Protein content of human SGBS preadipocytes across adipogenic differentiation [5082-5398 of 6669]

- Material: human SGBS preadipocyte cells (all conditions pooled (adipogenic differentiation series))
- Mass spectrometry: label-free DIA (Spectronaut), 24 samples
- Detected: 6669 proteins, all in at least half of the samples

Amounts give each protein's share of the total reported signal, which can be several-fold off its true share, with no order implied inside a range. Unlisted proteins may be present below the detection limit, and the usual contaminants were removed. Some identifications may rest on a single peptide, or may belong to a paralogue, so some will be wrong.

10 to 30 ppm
- ADCY6 Adenylate cyclase type 6 [O43306]
- ADNP Activity-dependent neuroprotector homeobox protein [Q9H2P0]
- ALKBH5 RNA demethylase ALKBH5 [Q6P6C2]
- AMFR E3 ubiquitin-protein ligase AMFR [Q9UKV5]
- AP4M1 AP-4 complex subunit mu-1 [O00189]
- AP5M1 AP-5 complex subunit mu-1 [Q9H0R1]
- APAF1 Apoptotic protease-activating factor 1 [O14727]
- APBA3 Amyloid-beta A4 precursor protein-binding family A member 3 [O96018]
- ARB2A Cotranscriptional regulator ARB2A [Q8WUF8]
- ARHGAP26 Rho GTPase-activating protein 26 [Q9UNA1]
- ARIH2 E3 ubiquitin-protein ligase ARIH2 [O95376]
- ARSK Arylsulfatase K [Q6UWY0]
- ATP11B Phospholipid-transporting ATPase IF [Q9Y2G3]
- B3GALT6 Beta-1,3-galactosyltransferase 6 [Q96L58]
- BCL7C B-cell CLL/lymphoma 7 protein family member C [Q8WUZ0]
- BTN2A1 Butyrophilin subfamily 2 member A1 [Q7KYR7]
- C2orf69 Mitochondrial protein C2orf69 [Q8N8R5]
- CALCOCO2 Calcium-binding and coiled-coil domain-containing protein 2 [Q13137]
- CAMSAP2 Calmodulin-regulated spectrin-associated protein 2 [Q08AD1]
- CARMIL1 F-actin-uncapping protein LRRC16A [Q5VZK9]
- CASC3 Protein CASC3 [O15234]
- CBL E3 ubiquitin-protein ligase CBL [P22681]
- CBR4 3-oxoacyl-[acyl-carrier-protein] reductase [Q8N4T8]
- CCDC88A Girdin [Q3V6T2]
- CCN2 CCN family member 2 [P29279]
- CEMIP2 Cell surface hyaluronidase CEMIP2 [Q9UHN6]
- CENPV Centromere protein V [Q7Z7K6]
- CEP170B Centrosomal protein of 170 kDa protein B [Q9Y4F5]
- CHD1L Chromodomain-helicase-DNA-binding protein 1-like [Q86WJ1]
- CHMP2B Charged multivesicular body protein 2b [Q9UQN3]
- CLCN3 H(+)/Cl(-) exchange transporter 3 [P51790]
- CNOT9 CCR4-NOT transcription complex subunit 9 [Q92600]
- COL5A3 Collagen alpha-3(V) chain [P25940]
- CPNE7 Copine-7 [Q9UBL6]
- DBR1 Lariat debranching enzyme [Q9UK59]
- DCAF16 DDB1- and CUL4-associated factor 16 [Q9NXF7]
- DDHD1 Phospholipase DDHD1 [Q8NEL9]
- DEF8 Differentially expressed in FDCP 8 homolog [Q6ZN54]
- DHX32 Putative pre-mRNA-splicing factor ATP-dependent RNA helicase DHX32 [Q7L7V1]
- DIDO1 Death-inducer obliterator 1 [Q9BTC0]
- DMXL2 DmX-like protein 2 [Q8TDJ6]
- DNAAF5 Dynein axonemal assembly factor 5 [Q86Y56]
- DNAJC21 DnaJ homolog subfamily C member 21 [Q5F1R6]
- DOK1 Docking protein 1 [Q99704]
- DUS3L tRNA-dihydrouridine(47) synthase [NAD(P)(+)]-like [Q96G46]
- DYSF Dysferlin [O75923]
- EFEMP1 EGF-containing fibulin-like extracellular matrix protein 1 [Q12805]
- ELAPOR2 Endosome/lysosome-associated apoptosis and autophagy regulator family member 2 [A8MWY0]
- EPHA5 Ephrin type-A receptor 5 [P54756]
- ERAL1 GTPase Era, mitochondrial [O75616]
- FAIM Fas apoptotic inhibitory molecule 1 [Q9NVQ4]
- FAT1 Protocadherin Fat 1 [Q14517]
- FBN2 Fibrillin-2 [P35556]
- FGF1 Fibroblast growth factor 1 [P05230]
- FIG4 Isoform of Q92562, Polyphosphoinositide phosphatase [A0A6Q8PF62]
- FLVCR1 Choline/ethanolamine transporter FLVCR1 [Q9Y5Y0]
- FRG1 Protein FRG1 [Q14331]
- FYTTD1 UAP56-interacting factor [Q96QD9]
- GATAD2B Transcriptional repressor p66-beta [Q8WXI9]
- GCC2 GRIP and coiled-coil domain-containing protein 2 [Q8IWJ2]
- GPAT4 Glycerol-3-phosphate acyltransferase 4 [Q86UL3]
- GPR180 Integral membrane protein GPR180 [Q86V85]
- GPSM1 G-protein-signaling modulator 1 [Q86YR5]
- HEATR3 HEAT repeat-containing protein 3 [Q7Z4Q2]
- HELZ2 3'-5' exoribonuclease HELZ2 [Q9BYK8]
- HERC1 Probable E3 ubiquitin-protein ligase HERC1 [Q15751]
- HMGN1 Non-histone chromosomal protein HMG-14 [P05114]
- IFNGR1 Interferon gamma receptor 1 [P15260]
- IFT52 Intraflagellar transport protein 52 homolog [Q9Y366]
- IGFBP7 Insulin-like growth factor-binding protein 7 [Q16270]
- IGSF8 Immunoglobulin superfamily member 8 [Q969P0]
- IMP4 U3 small nucleolar ribonucleoprotein protein IMP4 [Q96G21]
- INTS6 Integrator complex subunit 6 [Q9UL03]
- IP6K1 Inositol hexakisphosphate kinase 1 [Q92551]
- ISY1 Pre-mRNA-splicing factor ISY1 homolog [Q9ULR0]
- ITPRIPL2 Inositol 1,4,5-trisphosphate receptor-interacting protein-like 2 [Q3MIP1]
- KATNAL1 Katanin p60 ATPase-containing subunit A-like 1 [Q9BW62]
- KDELR2 ER lumen protein-retaining receptor 2 [P33947]
- KPTN KICSTOR complex protein kaptin [Q9Y664]
- LLGL1 Lethal(2) giant larvae protein homolog 1 [Q15334]
- LMBRD2 G-protein coupled receptor-associated protein LMBRD2 [Q68DH5]
- LRCH4 Leucine-rich repeat and calponin homology domain-containing protein 4 [O75427]
- LTBP2 Latent-transforming growth factor beta-binding protein 2 [Q14767]
- MAGED1 Melanoma-associated antigen D1 [Q9Y5V3]
- MCM2 DNA replication licensing factor MCM2 [P49736]
- MEGF8 Multiple epidermal growth factor-like domains protein 8 [Q7Z7M0]
- METTL1 tRNA (guanine-N(7)-)-methyltransferase [Q9UBP6]
- METTL3 N(6)-adenosine-methyltransferase catalytic subunit METTL3 [Q86U44]
- MGAT4B Alpha-1,3-mannosyl-glycoprotein 4-beta-N-acetylglucosaminyltransferase B [Q9UQ53]
- MGMT Methylated-DNA--protein-cysteine methyltransferase [P16455]
- MIB1 E3 ubiquitin-protein ligase MIB1 [Q86YT6]
- MICU2 Calcium uptake protein 2, mitochondrial [Q8IYU8]
- MITD1 MIT domain-containing protein 1 [Q8WV92]
- MPHOSPH6 M-phase phosphoprotein 6 [Q99547]
- MRPL51 Large ribosomal subunit protein mL51 [Q4U2R6]
- MTCL1 Microtubule cross-linking factor 1 [Q9Y4B5]
- MTERF3 Transcription termination factor 3, mitochondrial [Q96E29]
- MYCBP2 E3 ubiquitin-protein ligase MYCBP2 [O75592]
- NAGPA N-acetylglucosamine-1-phosphodiester alpha-N-acetylglucosaminidase [Q9UK23]
- NAT1 Arylamine N-acetyltransferase 1 [P18440]
- NCK2 Cytoplasmic protein NCK2 [O43639]
- NCOR2 Nuclear receptor corepressor 2 [Q9Y618]
- NDFIP1 NEDD4 family-interacting protein 1 [Q9BT67]
- NEDD4 E3 ubiquitin-protein ligase NEDD4 [P46934]
- NEK1 Serine/threonine-protein kinase Nek1 [Q96PY6]
- NGDN Neuroguidin [Q8NEJ9]
- NKAPL/NKAP NKAP-like protein [Q5M9Q1]
- NLE1 Notchless protein homolog 1 [Q9NVX2]
- NME7 Nucleoside diphosphate kinase homolog 7 [Q9Y5B8]
- NOL6 Nucleolar protein 6 [Q9H6R4]
- NUDT14 Uridine diphosphate glucose pyrophosphatase NUDT14 [O95848]
- OAS1 2'-5'-oligoadenylate synthase 1 [P00973]
- OGFRL1 Opioid growth factor receptor-like protein 1 [Q5TC84]
- OSBPL2 Oxysterol-binding protein-related protein 2 [Q9H1P3]
- OSGEPL1 tRNA N6-adenosine threonylcarbamoyltransferase, mitochondrial [Q9H4B0]
- PALS1 Protein PALS1 [Q8N3R9]
- PDE1B Dual specificity calcium/calmodulin-dependent 3',5'-cyclic nucleotide phosphodiesterase 1B [Q01064]
- PEAR1 Platelet endothelial aggregation receptor 1 [Q5VY43]
- PHACTR4 Phosphatase and actin regulator 4 [Q8IZ21]
- PKLR Pyruvate kinase PKLR [P30613]
- PLCD3 1-phosphatidylinositol 4,5-bisphosphate phosphodiesterase delta-3 [Q8N3E9]
- PLXNB1 Plexin-B1 [O43157]
- PMM1 Phosphomannomutase 1 [Q92871]
- POLR1A DNA-directed RNA polymerase I subunit RPA1 [O95602]
- POLR3C DNA-directed RNA polymerase III subunit RPC3 [Q9BUI4]
- POP1 Ribonucleases P/MRP protein subunit POP1 [Q99575]
- PPCDC Phosphopantothenoylcysteine decarboxylase [Q96CD2]
- PPL Periplakin [O60437]
- PPP1R10 Serine/threonine-protein phosphatase 1 regulatory subunit 10 [Q96QC0]
- PPWD1 Peptidylprolyl isomerase domain and WD repeat-containing protein 1 [Q96BP3]
- PRP4K Serine/threonine-protein kinase PRP4 homolog [Q13523]
- PRSS23 Serine protease 23 [O95084]
- PTAR1 Protein prenyltransferase alpha subunit repeat-containing protein 1 [Q7Z6K3]
- PTPRK Receptor-type tyrosine-protein phosphatase kappa [Q15262]
- PXK PX domain-containing protein kinase-like protein [Q7Z7A4]
- QSOX2 Sulfhydryl oxidase 2 [Q6ZRP7]
- RAB3D Ras-related protein Rab-3D [O95716]
- RABL2A/RABL2B Rab-like protein 2A [Q9UBK7]
- RABL6 Rab-like protein 6 [Q3YEC7]
- RALGAPA2 Ral GTPase-activating protein subunit alpha-2 [Q2PPJ7]
- RASA2 Ras GTPase-activating protein 2 [Q15283]
- RASSF2 Ras association domain-containing protein 2 [P50749]
- RASSF4 Ras association domain-containing protein 4 [Q9H2L5]
- RB1 Retinoblastoma-associated protein [P06400]
- RBBP5 Retinoblastoma-binding protein 5 [Q15291]
- RBM5 RNA-binding protein 5 [P52756]
- RBMXL1 RNA binding motif protein, X-linked-like-1 [Q96E39]
- RING1 E3 ubiquitin-protein ligase RING1 [Q06587]
- RNF170 E3 ubiquitin-protein ligase RNF170 [Q96K19]
- RNF20 E3 ubiquitin-protein ligase BRE1A [Q5VTR2]
- RNF213 E3 ubiquitin-protein ligase RNF213 [Q63HN8]
- ROBO1 Roundabout homolog 1 [Q9Y6N7]
- RPP25 Ribonuclease P protein subunit p25 [Q9BUL9]
- RRM1 Ribonucleoside-diphosphate reductase large subunit [P23921]
- SERF2 Small EDRK-rich factor 2 [P84101]
- SF3B4 Splicing factor 3B subunit 4 [Q15427]
- SFSWAP Splicing factor, suppressor of white-apricot homolog [Q12872]
- SGPL1 Sphingosine-1-phosphate lyase 1 [O95470]
- SLC15A4 Solute carrier family 15 member 4 [Q8N697]
- SLC5A6 Sodium-dependent multivitamin transporter [Q9Y289]
- SLC7A6OS Probable RNA polymerase II nuclear localization protein SLC7A6OS [Q96CW6]
- SLIT3 Slit homolog 3 protein [O75094]
- SMAD5 Mothers against decapentaplegic homolog 5 [Q99717]
- SMARCA5 SWI/SNF-related matrix-associated actin-dependent regulator of chromatin subfamily A member 5 [O60264]
- SMARCB1 SWI/SNF-related matrix-associated actin-dependent regulator of chromatin subfamily B member 1 [Q12824]
- SMC2 Structural maintenance of chromosomes protein 2 [O95347]
- SMG1 Serine/threonine-protein kinase SMG1 [Q96Q15]
- SNX25 Sorting nexin-25 [Q9H3E2]
- SPOUT1 28S rRNA (uridine-N(3))-methyltransferase [Q5T280]
- SREBF1 Sterol regulatory element-binding protein 1 [P36956]
- ST3GAL1 CMP-N-acetylneuraminate-beta-galactosamide-alpha-2,3-sialyltransferase 1 [Q11201]
- STRIP1 Striatin-interacting protein 1 [Q5VSL9]
- SYVN1 E3 ubiquitin-protein ligase synoviolin [Q86TM6]
- TAMM41 Phosphatidate cytidylyltransferase, mitochondrial [Q96BW9]
- TBC1D2 TBC1 domain family member 2A [Q9BYX2]
- TCAF1 TRPM8 channel-associated factor 1 [Q9Y4C2]
- TCEAL3 Transcription elongation factor A protein-like 3 [Q969E4]
- TEX2 Testis-expressed protein 2 [Q8IWB9]
- THADA tRNA (32-2'-O)-methyltransferase regulator THADA [Q6YHU6]
- THOC6 THO complex subunit 6 [Q86W42]
- TMEM181 Transmembrane protein 181 [Q9P2C4]
- TMF1 TATA element modulatory factor [P82094]
- TMUB2 Transmembrane and ubiquitin-like domain-containing protein 2 [Q71RG4]
- TNFAIP3 Tumor necrosis factor alpha-induced protein 3 [P21580]
- TNFRSF10B Tumor necrosis factor receptor superfamily member 10B [O14763]
- TOMM34 Mitochondrial import receptor subunit TOM34 [Q15785]
- TP53RK EKC/KEOPS complex subunit TP53RK [Q96S44]
- TPRG1L Tumor protein p63-regulated gene 1-like protein [Q5T0D9]
- TRAFD1 TRAF-type zinc finger domain-containing protein 1 [O14545]
- TRIM33 E3 ubiquitin-protein ligase TRIM33 [Q9UPN9]
- TRIM38 E3 ubiquitin-protein ligase TRIM38 [O00635]
- TRMT1 tRNA (guanine(26)-N(2))-dimethyltransferase [Q9NXH9]
- TSPAN3 Tetraspanin-3 [O60637]
- TSSC4 U5 small nuclear ribonucleoprotein TSSC4 [Q9Y5U2]
- TTL Tubulin--tyrosine ligase [Q8NG68]
- TTYH3 Protein tweety homolog 3 [Q9C0H2]
- UQCC4 Ubiquinol-cytochrome c reductase complex assembly factor 4 [Q4G0I0]
- USP33 Ubiquitin carboxyl-terminal hydrolase 33 [Q8TEY7]
- USP8 Ubiquitin carboxyl-terminal hydrolase 8 [P40818]
- UTP11 Probable U3 small nucleolar RNA-associated protein 11 [Q9Y3A2]
- UTP23 rRNA-processing protein UTP23 homolog [Q9BRU9]
- VEZT Vezatin [Q9HBM0]
- WDFY3 WD repeat and FYVE domain-containing protein 3 [Q8IZQ1]
- WDR13 WD repeat-containing protein 13 [Q9H1Z4]
- WDR19 WD repeat-containing protein 19 [Q8NEZ3]
- WDR20 WD repeat-containing protein 20 [Q8TBZ3]
- WIPF2 WAS/WASL-interacting protein family member 2 [Q8TF74]
- ZC3H14 Zinc finger CCCH domain-containing protein 14 [Q6PJT7]
- ZDHHC5 Palmitoyltransferase ZDHHC5 [Q9C0B5]

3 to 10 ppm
- ACE Angiotensin-converting enzyme [P12821]
- AEBP1 Adipocyte enhancer-binding protein 1 [Q8IUX7]
- AIG1 Androgen-induced gene 1 protein [Q9NVV5]
- ALAS1 5-aminolevulinate synthase, non-specific, mitochondrial [P13196]
- ANKRD27 Ankyrin repeat domain-containing protein 27 [Q96NW4]
- AP4S1 AP-4 complex subunit sigma-1 [Q9Y587]
- ARHGAP21 Rho GTPase-activating protein 21 [Q5T5U3]
- ARHGAP22 Rho GTPase-activating protein 22 [Q7Z5H3]
- ARSD Arylsulfatase D [P51689]
- ATXN1L Ataxin-1-like [P0C7T5]
- BIRC6 Dual E2 ubiquitin-conjugating enzyme/E3 ubiquitin-protein ligase BIRC6 [Q9NR09]
- BLOC1S2 Biogenesis of lysosome-related organelles complex 1 subunit 2 [Q6QNY1]
- BNIP3 BCL2/adenovirus E1B 19 kDa protein-interacting protein 3 [Q12983]
- BRD3 Bromodomain-containing protein 3 [Q15059]
- C1orf43 Protein C1orf43 [Q9BWL3]
- CALCRL Calcitonin gene-related peptide type 1 receptor [Q16602]
- CHD2 Chromodomain-helicase-DNA-binding protein 2 [O14647]
- CHRDL1 Chordin-like protein 1 [Q9BU40]
- CLIC6 Chloride intracellular channel protein 6 [Q96NY7]
- COL15A1 Collagen alpha-1(XV) chain [P39059]
- CTSK Cathepsin K [P43235]
- DDX41 Probable ATP-dependent RNA helicase DDX41 [Q9UJV9]
- DLG5 Disks large homolog 5 [Q8TDM6]
- DOCK6 Dedicator of cytokinesis protein 6 [Q96HP0]
- DPYSL4 Dihydropyrimidinase-related protein 4 [O14531]
- DUSP12 Dual specificity protein phosphatase 12 [Q9UNI6]
- ECM1 Extracellular matrix protein 1 [Q16610]
- EGLN1 Egl nine homolog 1 [Q9GZT9]
- EXOSC1 Exosome complex component CSL4 [Q9Y3B2]
- FAM120B Constitutive coactivator of peroxisome proliferator-activated receptor gamma [Q96EK7]
- FMR1 Fragile X messenger ribonucleoprotein 1 [Q06787]
- GLRX2 Glutaredoxin-2, mitochondrial [Q9NS18]
- GSK3A Glycogen synthase kinase-3 alpha [P49840]
- HEPACAM Hepatic and glial cell adhesion molecule [Q14CZ8]
- HIP1R Huntingtin-interacting protein 1-related protein [O75146]
- HNRNPA1L2 Heterogeneous nuclear ribonucleoprotein A1-like 2 [Q32P51]
- IFI30 Gamma-interferon-inducible lysosomal thiol reductase [P13284]
- IGF1R Insulin-like growth factor 1 receptor [P08069]
- INTS12 Integrator complex subunit 12 [Q96CB8]
- INTS4 Integrator complex subunit 4 [Q96HW7]
- JUN Transcription factor Jun [P05412]
- KCMF1 E3 ubiquitin-protein ligase KCMF1 [Q9P0J7]
- KCTD10 BTB/POZ domain-containing adapter for CUL3-mediated RhoA degradation protein 3 [Q9H3F6]
- KCTD3 BTB/POZ domain-containing protein KCTD3 [Q9Y597]
- KIDINS220 Kinase D-interacting substrate of 220 kDa [Q9ULH0]
- KIF4A Chromosome-associated kinesin KIF4A [O95239]
- LARP6 La-related protein 6 [Q9BRS8]
- LIX1L LIX1-like protein [Q8IVB5]
- LOX Protein-lysine 6-oxidase [P28300]
- LPCAT2 Lysophosphatidylcholine acyltransferase 2 [Q7L5N7]
- LRRC8A Volume-regulated anion channel subunit LRRC8A [Q8IWT6]
- LYAR Cell growth-regulating nucleolar protein [Q9NX58]
- MARK3 MAP/microtubule affinity-regulating kinase 3 [P27448]
- MCM4 DNA replication licensing factor MCM4 [P33991]
- MRPS21 Small ribosomal subunit protein bS21m [P82921]
- MTHFR Methylenetetrahydrofolate reductase (NADPH) [P42898]
- NCBP3 Nuclear cap-binding protein subunit 3 [Q53F19]
- NF2 Merlin [P35240]
- NFAT5 Nuclear factor of activated T-cells 5 [O94916]
- NLRC3 NLR family CARD domain-containing protein 3 [Q7RTR2]
- NOSIP Nitric oxide synthase-interacting protein [Q9Y314]
- ORMDL1 ORM1-like protein 1 [Q9P0S3]
- OXLD1 Oxidoreductase-like domain-containing protein 1 [Q5BKU9]
- P4HA3 Prolyl 4-hydroxylase subunit alpha-3 [Q7Z4N8]
- PCMTD1 Protein-L-isoaspartate O-methyltransferase domain-containing protein 1 [Q96MG8]
- PEX16 Peroxisomal membrane protein PEX16 [Q9Y5Y5]
- PIGN Isoform of O95427, GPI ethanolamine phosphate transferase 1 [A0A1W2PNH8]
- POLR2D DNA-directed RNA polymerase II subunit RPB4 [O15514]
- POSTN Periostin [Q15063]
- PRMT7 Protein arginine N-methyltransferase 7 [Q9NVM4]
- PRRX1 Paired mesoderm homeobox protein 1 [P54821]
- PRUNE1 Exopolyphosphatase PRUNE1 [Q86TP1]
- PSME4 Proteasome activator complex subunit 4 [Q14997]
- RGP1 RAB6A-GEF complex partner protein 2 [Q92546]
- RNASEL 2-5A-dependent ribonuclease [Q05823]
- SACS Sacsin [Q9NZJ4]
- SCARF2 Scavenger receptor class F member 2 [Q96GP6]
- SEMA3G Semaphorin-3G [Q9NS98]
- SLC20A2 Sodium-dependent phosphate transporter 2 [Q08357]
- SLC25A51 Mitochondrial nicotinamide adenine dinucleotide transporter SLC25A51 [Q9H1U9]
- SLC29A1 Equilibrative nucleoside transporter 1 [Q99808]
- SLC7A6 Y+L amino acid transporter 2 [Q92536]
- SMG5 Nonsense-mediated mRNA decay factor SMG5 [Q9UPR3]
- SNX30 Sorting nexin-30 [Q5VWJ9]
- SPATA18 Mitochondria-eating protein [Q8TC71]
- STEAP1 STEAP1 protein [Q9UHE8]
- SVIP Small VCP/p97-interacting protein [Q8NHG7]
- TAF12 Transcription initiation factor TFIID subunit 12 [Q16514]
- TANGO6 Transport and Golgi organization protein 6 homolog [Q9C0B7]
- TATDN3 Deoxyribonuclease TATDN3 [Q17R31]
- TBC1D8B TBC1 domain family member 8B [Q0IIM8]
- TCF12 Transcription factor 12 [Q99081]
- TMEM160 Transmembrane protein 160 [Q9NX00]
- TOMM7 Mitochondrial import receptor subunit TOM7 homolog [Q9P0U1]
- TP53BP2 Apoptosis-stimulating of p53 protein 2 [Q13625]
- TRAF3 TNF receptor-associated factor 3 [Q13114]
- TRIP12 E3 ubiquitin-protein ligase TRIP12 [Q14669]
- TSC1 Hamartin [Q92574]
- UBR2 E3 ubiquitin-protein ligase UBR2 [Q8IWV8]
- ULBP3 UL16-binding protein 3 [Q9BZM4]
- USP32 Ubiquitin carboxyl-terminal hydrolase 32 [Q8NFA0]
- UTP14A U3 small nucleolar RNA-associated protein 14 homolog A [Q9BVJ6]
- VMAC Vimentin-type intermediate filament-associated coiled-coil protein [Q2NL98]
- WIPF1 WAS/WASL-interacting protein family member 1 [O43516]
- XPC DNA repair protein complementing XP-C cells [Q01831]
- ZBED3 Zinc finger BED domain-containing protein 3 [Q96IU2]
- ZMAT3 Zinc finger matrin-type protein 3 [Q9HA38]
- ZNF598 E3 ubiquitin-protein ligase ZNF598 [Q86UK7]